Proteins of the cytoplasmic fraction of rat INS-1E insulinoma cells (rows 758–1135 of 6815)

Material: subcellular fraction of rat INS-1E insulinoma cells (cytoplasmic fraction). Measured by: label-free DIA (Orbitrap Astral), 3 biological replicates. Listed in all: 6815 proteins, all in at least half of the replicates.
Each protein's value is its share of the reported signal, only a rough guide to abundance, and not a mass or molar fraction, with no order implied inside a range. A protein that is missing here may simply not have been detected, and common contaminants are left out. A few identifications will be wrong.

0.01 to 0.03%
Gene	Protein name
AABR07034928.1	BolA family member 2
Aak1	AP2-associated protein kinase 1
Abce1	ATP binding cassette subfamily E member 1
Abcf1	ATP-binding cassette sub-family F member 1
Abr	Active breakpoint cluster region-related protein
Acaca	Acetyl-CoA carboxylase 1
Actn1	Actinin, alpha 1
Actr10	Actin related protein 10
Acyp2	Acylphosphatase-2
Adi1	Acireductone dioxygenase
Agfg1	Arf-GAP domain and FG repeat-containing protein 1
Aldh16a1	Aldehyde dehydrogenase family 16 member A1
Ankhd1	K Homology domain-containing protein
Ap1b1	AP complex subunit beta
Ap2a2	AP-2 complex subunit alpha-2
Apex1	DNA repair nuclease/redox regulator APEX1
Api5	Apoptosis inhibitor 5
Appl1	Adaptor protein, phosphotyrosine interacting with PH domain and leucine zipper 1
Aprt	Adenine phosphoribosyltransferase
Arfgef1	Brefeldin A-inhibited guanine nucleotide-exchange protein 1
Arfgef2	Brefeldin A-inhibited guanine nucleotide-exchange protein 2
Arhgef7	Rho guanine nucleotide exchange factor 7
Arl1	ADP-ribosylation factor-like protein 1
Arl2	ADP-ribosylation factor-like protein 2
Asl	Argininosuccinate lyase
Bccip	BRCA2 and CDKN1A interacting protein
Braf	non-specific serine/threonine protein kinase
Btbd8	BTB/POZ domain-containing protein 8
Bzw1	eIF5-mimic protein 2
C1h11orf58	Small acidic protein
Cab39	Calcium binding protein 39
Cadps	Calcium dependent secretion activator
Camk1	Calcium/calmodulin-dependent protein kinase type 1
Camk4	Calcium/calmodulin-dependent protein kinase type IV
Caprin1	Caprin-1
Cbx1	Chromobox 1
Ccdc6	Coiled-coil domain containing 6
Ccs	Copper chaperone for superoxide dismutase
Cdc42bpb	Serine/threonine-protein kinase MRCK beta
Cdk4	Cyclin-dependent kinase 4
Cep152	Centrosomal protein 152
Chkb	Choline/ethanolamine kinase
Chm	Rab proteins geranylgeranyltransferase component A
Chmp1b	Charged multivesicular body protein 1B
Chmp3	Charged multivesicular body protein 3
Chmp4b	Charged multivesicular body protein 4B
Chmp5	Charged multivesicular body protein 5
Chordc1	Cysteine and histidine-rich domain-containing protein 1
Ciapin1	Anamorsin
Clic4	Chloride intracellular channel protein
Clns1a	Methylosome subunit pICln
Cmbl	Carboxymethylenebutenolidase homolog
Cmtr1	Cap-specific mRNA (nucleoside-2'-O-)-methyltransferase 1
Cnbp	CCHC-type zinc finger nucleic acid binding protein
Cnn3	Calponin-3
Cnrip1	CB1 cannabinoid receptor-interacting protein 1
Cops3	COP9 signalosome complex subunit 3
Cops4	COP9 signalosome complex subunit 4
Cops7a	COP9 signalosome subunit 7A
Cotl1	Coactosin-like protein
Cpne1	Copine-1
Crk	Adapter molecule crk
Crkl	Crk-like protein
Cryzl1	Crystallin zeta like 1
Csrp1	Cysteine and glycine-rich protein 1
Ctps2	CTP synthase 2
Cul3	Cullin-3
Cul4a	Cullin-4A
Cul4b	Cullin-4B
Cyb5r4	Cytochrome b5 reductase 4
Cyfip2	Cytoplasmic FMR1-interacting protein
Czib	CXXC motif containing zinc binding protein
Dbnl	Drebrin-like protein
Dctn3	Dynactin 3-like 1
Dctn6	Dynactin subunit 6
Ddah1	N(G),N(G)-dimethylarginine dimethylaminohydrolase 1
Ddc	Aromatic-L-amino-acid decarboxylase
Ddr1	Epithelial discoidin domain-containing receptor 1
Dgkh	Diacylglycerol kinase
Dnaja2	DnaJ homolog subfamily A member 2
Dnajc6	Auxilin
Dnajc8	DnaJ homolog subfamily C member 8
Dnajc9	DnaJ heat shock protein family (Hsp40) member C9
Dpysl4	Dihydropyrimidinase-related protein 4
Dst	Dystonin
Dtd1	D-aminoacyl-tRNA deacylase
Dusp3	Dual specificity protein phosphatase
Dync1li2	Cytoplasmic dynein 1 light intermediate chain 2
Dynll2	Dynein light chain 2, cytoplasmic
Ecpas	Ecm29 proteasome adaptor and scaffold
Eif1a	Eukaryotic translation initiation factor 4C
Eif2b1	Translation initiation factor eIF2B subunit alpha
Eif2b3	Translation initiation factor eIF2B subunit gamma
Eif2b4	Translation initiation factor eIF2B subunit delta
Eif3a	Eukaryotic translation initiation factor 3 subunit A
Eif3c	Eukaryotic translation initiation factor 3 subunit C
Eif3d	Eukaryotic translation initiation factor 3 subunit D
Eif3e	Eukaryotic translation initiation factor 3 subunit E
Eif3f	Eukaryotic translation initiation factor 3 subunit F
Eif3i	Eukaryotic translation initiation factor 3 subunit I
Eif3j	Eukaryotic translation initiation factor 3 subunit J
Eif3l	Eukaryotic translation initiation factor 3 subunit L
Eif4e	Eukaryotic translation initiation factor 4E
Eif4g3	Eukaryotic translation initiation factor 4 gamma, 3
Eif5b	Eukaryotic translation initiation factor 5B
Elp3	Elongator complex protein 3
Enah	Protein enabled homolog
Ensa	Alpha-endosulfine
ENSRNOG00000063333	Small nuclear ribonucleoprotein G
ENSRNOG00000069417	Importin subunit alpha
Epb41l2	Erythrocyte membrane protein band 4.1-like 2
Esd	S-formylglutathione hydrolase
Exoc2	Exocyst complex component 2
Exoc4	Exocyst complex component Sec8
Fam135a	Family with sequence similarity 135, member A
Fam50a	Family with sequence similarity 50, member A
Farsb	Phenylalanine--tRNA ligase beta subunit
Fat1	FAT atypical cadherin 1
Fermt2	FERM domain containing kindlin 2
Fkbp5	Peptidyl-prolyl cis-trans isomerase FKBP5
Flii	FLII, actin remodeling protein
G3bp1	Ras GTPase-activating protein-binding protein 1
G6pdx	Glucose-6-phosphate 1-dehydrogenase
Gapvd1	GTPase activating protein and VPS9 domains 1
Gbf1	Golgi brefeldin A resistant guanine nucleotide exchange factor 1
Gch1	GTP cyclohydrolase 1
Get3	ATPase Get3
Get4	Sad1 and UNC84 domain containing 1
Gfus	GDP-L-fucose synthase
Gga1	Golgi associated, gamma adaptin ear containing, ARF binding protein 1
Git1	ARF GTPase-activating protein GIT1
Gnao1	Guanine nucleotide-binding protein G(o) subunit alpha
Gnl1	Guanine nucleotide-binding protein-like 1
Gnpnat1	Glucosamine 6-phosphate N-acetyltransferase
Golga3	Golgin A3
Gpx4	Phospholipid hydroperoxide glutathione peroxidase
Grb2	Growth factor receptor-bound protein 2
Gripap1	GRIP1-associated protein 1
Gsk3a	Glycogen synthase kinase-3 alpha
Gspt2	G1 to S phase transition 2
Gsr	Glutathione reductase
Gstt1	Glutathione S-transferase theta-1
H2ac18	Histone H2A type 2-A
H4c2	Histone H4
Heatr5b	HEAT repeat-containing protein 5B
Helz	Helicase with zinc finger
Hip1r	Huntingtin interacting protein 1 related
Hmgcs1	Hydroxymethylglutaryl-CoA synthase, cytoplasmic
Hmgn5	High mobility group nucleosome-binding domain-containing protein 5
Hnrnpa1	Heterogeneous nuclear ribonucleoprotein A1
Hnrnpa2b1	Heterogeneous nuclear ribonucleoproteins A2/B1
Hnrnpu	Heterogeneous nuclear ribonucleoprotein U
Hpf1	Histone PARylation factor 1
Hspa4l	Heat shock 70 kDa protein 4L
Huwe1	HECT-type E3 ubiquitin transferase
Impdh2	Inosine-5'-monophosphate dehydrogenase 2
Irs2	Insulin receptor substrate 2
Klhl42	Kelch-like protein 42
Krt8	Keratin, type II cytoskeletal 8
Lap3	Cytosol aminopeptidase
Lcmt1	Leucine carboxyl methyltransferase 1
Lhpp	Phospholysine phosphohistidine inorganic pyrophosphate phosphatase
Lrrc47	Leucine rich repeat containing 47
Lsm4	U6 snRNA-associated Sm-like protein LSm4
Lxn	Latexin
Lypla1	Acyl-protein thioesterase 1
Lypla2	Acyl-protein thioesterase 2
Macf1	Microtubule-actin crosslinking factor 1
Mad2l1	Mitotic spindle assembly checkpoint protein MAD2A
Map1a	Microtubule-associated protein 1A
Map1s	Microtubule-associated protein 1S
Map2k1	Dual specificity mitogen-activated protein kinase kinase 1
Mapk8	Stress-activated protein kinase JNK
Mapkapk2	non-specific serine/threonine protein kinase
Mapre2	Microtubule-associated protein RP/EB family member 2
Marcks	Myristoylated alanine-rich C-kinase substrate
Mast4	non-specific serine/threonine protein kinase
Mif	Macrophage migration inhibitory factor
Mink1	non-specific serine/threonine protein kinase
Mkrn2	E3 ubiquitin-protein ligase makorin-2
Mms19	MMS19 nucleotide excision repair protein
Mon2	Protein MON2 homolog
Mri1	Methylthioribose-1-phosphate isomerase
Mtmr7	Myotubularin related protein 7
Mtpn	Myotrophin
Myg1	MYG1 exonuclease
Myo5a	Myosin VA
Naa10	N-terminal amino-acid N(alpha)-acetyltransferase NatA
Naa50	N-alpha-acetyltransferase 50
Naxe	NAD(P)H-hydrate epimerase
Nbea	Neurobeachin
Nbeal2	Neurobeachin-like 2
Ncald	Neurocalcin-delta
Nckap1	Nck-associated protein 1
Necap1	Adaptin ear-binding coat-associated protein 1
Nedd4	E3 ubiquitin-protein ligase
Ngef	Ephexin-1
Nherf1	Na(+)/H(+) exchange regulatory cofactor NHE-RF1
Nrbp1	Nuclear receptor-binding protein
Nrdc	Nardilysin
Nsun2	tRNA (cytosine(34)-C(5))-methyltransferase
Nt5c3a	5'-nucleotidase
Nt5c3b	7-methylguanosine phosphate-specific 5'-nucleotidase
Nudc	Nuclear migration protein nudC
Nudcd2	NudC domain-containing protein 2
Nudt2	Bis(5'-nucleosyl)-tetraphosphatase [asymmetrical]
Nudt3	Diphosphoinositol polyphosphate phosphohydrolase 1
Oga	Protein O-GlcNAcase
Ogfr	Opioid growth factor receptor
Otub2	ubiquitinyl hydrolase 1
Oxsr1	Serine/threonine-protein kinase OSR1
Pacs2	Phosphofurin acidic cluster sorting protein 2
Pacsin2	Protein kinase C and casein kinase substrate in neurons 2 protein
Pafah1b2	Platelet-activating factor acetylhydrolase IB subunit alpha2
Paip1	Polyadenylate-binding protein-interacting protein 1
Papss1	Bifunctional 3'-phosphoadenosine 5'-phosphosulfate synthase 1
Parvb	Parvin, beta
Pcmt1	Protein-L-isoaspartate(D-aspartate) O-methyltransferase
Pcnp	PEST proteolytic signal-containing nuclear protein
Pcp4	Calmodulin regulator protein PCP4
Pcsk2	Neuroendocrine convertase 2
Pdcd10	Programmed cell death protein 10
Pdx1	Pancreas/duodenum homeobox protein 1
Pef1	Peflin
Pfdn2	Prefoldin subunit 2
Pgm2	Phosphoglucomutase 2
Pgp	Glycerol-3-phosphate phosphatase
Phactr4	Phosphatase and actin regulator 4
Pi4kb	Phosphatidylinositol 4-kinase beta
Plcl2	Phosphoinositide phospholipase C
Plpbp	Pyridoxal phosphate homeostasis protein
Pnma8b	PNMA family member 8B
Pnp	Purine nucleoside phosphorylase
Pola1	DNA polymerase
Ppfia3	PTPRF interacting protein alpha 3
Ppm1b	Protein phosphatase 1B
Ppp1r21	Protein phosphatase 1 regulatory subunit 21
Ppp2r5d	Serine/threonine-protein phosphatase 2A 56 kDa regulatory subunit
Ppp4c	Serine/threonine-protein phosphatase
Ppp6r1	Protein phosphatase 6, regulatory subunit 1
Ppp6r2	Protein phosphatase 6, regulatory subunit 2
Ppp6r3	Protein phosphatase 6, regulatory subunit 3
Prkar1b	cAMP-dependent protein kinase type I-beta regulatory subunit
Prkar2b	cAMP-dependent protein kinase type II-beta regulatory subunit
Prmt3	Protein arginine N-methyltransferase 3
Psmb7	Proteasome subunit beta type-7
Psme4	Proteasome activator complex subunit 4
Psmf1	Proteasome inhibitor PI31 subunit
Psmg1	Proteasome assembly chaperone 1
Pten	Phosphatidylinositol 3,4,5-trisphosphate 3-phosphatase and dual-specificity protein phosphatase PTEN
Ptms	Parathymosin
Ptpn6	Tyrosine-protein phosphatase non-receptor type
Pura	Purine rich element binding protein A
Purb	Transcriptional regulator protein Pur-beta
Pygb	Alpha-1,4 glucan phosphorylase
Rab1a	small monomeric GTPase
Rab3a	Ras-related protein Rab-3A
Rab3ip	Rab-3A-interacting protein
Rab5b	small monomeric GTPase
Rab6a	Ras-related protein Rab-6A
Ralgapa2	Ral GTPase-activating protein subunit alpha-2
Ranbp10	RAN binding protein 10
Ranbp3	Ran-binding protein 3
Rap1gap	Rap1 GTPase-activating protein
Rap1gap2	RAP1 GTPase activating protein 2
Rapgef1	Rap guanine nucleotide exchange factor 1
Rasa1	Ras GTPase-activating protein 1
Rbck1	RanBP-type and C3HC4-type zinc finger-containing protein 1
Rbm3	RNA-binding protein 3
Rcc2	Protein RCC2
Rfk	Riboflavin kinase
Riok2	Serine/threonine-protein kinase RIO2
Rock1	Rho-associated protein kinase
Rpl30l1	Large ribosomal subunit protein eL30
Rpl36a	Large ribosomal subunit protein eL42
Rpl37a	Large ribosomal subunit protein eL43
Rplp2	Large ribosomal subunit protein P2
Rprd1b	Regulation of nuclear pre-mRNA domain-containing protein
Rps12	40S ribosomal protein S12
Rps15	Small ribosomal subunit protein uS19
Rps21	Small ribosomal subunit protein eS21
Rps5	Small ribosomal subunit protein uS7
Rps6ka1	Ribosomal protein S6 kinase
Rrm1	Ribonucleoside-diphosphate reductase
Rtca	RNA 3'-terminal phosphate cyclase
Ruvbl1	RuvB-like 1
Sec23ip	SEC23-interacting protein
Sec24a	SEC24 homolog A, COPII coat complex component
Septin11	Septin-11
Septin2	Septin-2
Septin3	Neuronal-specific septin-3
Sf1	Splicing factor 1
Sfr1	Swi5-dependent recombination DNA repair protein 1 homolog
Sh3gl1	Endophilin-A2
Sh3kbp1	SH3 domain-containing kinase-binding protein 1
Shtn1	Shootin-1
Smad2	Mothers against decapentaplegic homolog 2
Smap1	Small ArfGAP 1
Snx12	Sorting nexin 12
Snx3	Sorting nexin-3
Snx6	Sorting nexin
Sqstm1	Sequestosome-1
Sri	Sorcin
Stard5	StAR-related lipid transfer protein 5
Stk26	non-specific serine/threonine protein kinase
Stk38	non-specific serine/threonine protein kinase
Stmn2	Stathmin-2
Stxbp1	Syntaxin-binding protein 1
Sugt1	Protein SGT1 homolog
Syncrip	Heterogeneous nuclear ribonucleoprotein Q
Tax1bp3	Tax1-binding protein 3
Tbc1d1	TBC1 domain family member 1
Tbc1d15	TBC1 domain family, member 15
Tbc1d8b	TBC1 domain family member 8B
Tbcc	Tubulin folding cofactor C
Tbcd	Tubulin-specific chaperone D
Tceal6	Transcription elongation factor A like 3
Tes	Testin
Tkfc	Triokinase/FMN cyclase
Tnpo1	Transportin-1
Tnpo3	Transportin 3
Tns2	Eukaryotic translation initiation factor 4B
Tns3	Tensin 3
Tollip	Toll-interacting protein
Trappc3	Trafficking protein particle complex subunit 3
Tsg101	Tumor susceptibility gene 101 protein
Ttc9c	Tetratricopeptide repeat protein 9C
Ttll12	Tubulin tyrosine ligase like 12
Tut7	RNA uridylyltransferase
Txndc17	Thioredoxin domain-containing protein 17
Uba3	NEDD8-activating enzyme E1 catalytic subunit
Uba5	Ubiquitin-like modifier-activating enzyme 5
Uba6	Ubiquitin-like modifier-activating enzyme 6
Ubap2l	Ubiquitin associated protein 2-like
Ube2h	Ubiquitin-conjugating enzyme E2 H
Ube2z	Ubiquitin-conjugating enzyme E2 Z
Ube3c	Ubiquitin-protein ligase E3C
Ubl4a	Ubiquitin-like protein 4A
Ublcp1	Ubiquitin-like domain-containing CTD phosphatase 1
Uchl5	Ubiquitin carboxyl-terminal hydrolase
Uckl1	Uridine-cytidine kinase
Ufc1	Ubiquitin-fold modifier-conjugating enzyme 1
Unc45a	Protein unc-45 homolog A
Urgcp	Upregulator of cell proliferation
Urod	Uroporphyrinogen decarboxylase
Usp15	Ubiquitin carboxyl-terminal hydrolase
Usp4	Ubiquitin carboxyl-terminal hydrolase 4
Usp47	Ubiquitin carboxyl-terminal hydrolase 47
Usp9x	ubiquitinyl hydrolase 1
Vcpip1	Deubiquitinating protein VCPIP1
Vil1	Villin-1
Vps13a	Vacuolar protein sorting 13 homolog A
Vps25	Vacuolar protein-sorting-associated protein 25
Vps35	Vacuolar protein sorting-associated protein 35
Vps36	Vacuolar protein-sorting-associated protein 36
Vps4b	vesicle-fusing ATPase
Vps51	Vacuolar protein sorting-associated protein 51 homolog
Vsnl1	Visinin-like protein 1
Wasl	Actin nucleation-promoting factor WASL
Wbp2	WW domain binding protein 2
Wdpcp	WD repeat-containing and planar cell polarity effector protein fritz homolog
Wipi1	WD repeat domain phosphoinositide-interacting protein 1
Wnk1	non-specific serine/threonine protein kinase
Xpo5	Exportin-5
Ykt6	Synaptobrevin homolog YKT6
Zng1a	Zn regulated GTPase metalloprotein activator 1A
Znrd2	Zinc ribbon domain containing 2
Zwint	Outer kinetochore KNL1 complex subunit ZWINT

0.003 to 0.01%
Gene	Protein name
Add1	Alpha-adducin
Akap13	A-kinase anchor protein 13
Arcn1	Coatomer subunit delta
Arhgap35	Rho GTPase-activating protein 35
Csnk1a1	Casein kinase I isoform alpha
Dck	Deoxycytidine kinase
Ipo4	Importin 4
Kdm3b	Lysine-specific demethylase
Khsrp	Far upstream element-binding protein 2
Rabl6	RAB, member RAS oncogene family-like 6